# Myl7 – Myosin light chain 7 in Rattus norvegicus [F1M7K3]

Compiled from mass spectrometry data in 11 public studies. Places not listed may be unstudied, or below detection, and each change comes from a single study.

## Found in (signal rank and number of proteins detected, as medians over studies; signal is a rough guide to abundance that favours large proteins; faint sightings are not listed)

- left atrium — #23 of 5600 (1 study)
- right atrium — #24 of 5700 (1 study)
- primitive heart tube — #46 of 7100 (1 study)
- atrial cardiomyocytes — #500 of 4400 (1 study)
- right ventricle — #610 of 5300 (1 study)
- lung — #1500 of 7600 (2 studies, 1100 to 1800)
- heart left ventricle — #1300 of 3300 (2 studies, 680 to 1800)
- cardiomyocytes — #1400 of 4000 (3 studies, 870 to 2500)
- cardiomyocyte-neuron co-culture — #1300 of 2500 (1 study)
- heart primordium — #2900 of 7200 (1 study)

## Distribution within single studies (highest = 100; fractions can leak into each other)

- left atrium 100, right atrium 88, right ventricle 2, left ventricle 1
- lung 100, kidney 14

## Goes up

- after vs before heartbeat initiation at E10.0 — heart primordia of Wistar rat embryos at embryonic day 10.0 — 2.8x (n=3)

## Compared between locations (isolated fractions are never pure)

- cardiac fibroblasts vs cardiomyocytes — Rattus norvegicus — 4.8x lower (n=3)
- left atrium vs left ventricle — heart tissue of rats — 170x higher (n=3)
- lung vs kidney — Rattus norvegicus — 6.7x higher (n=4)
- right atrium vs right ventricle — heart tissue of rats — 30x higher (n=3)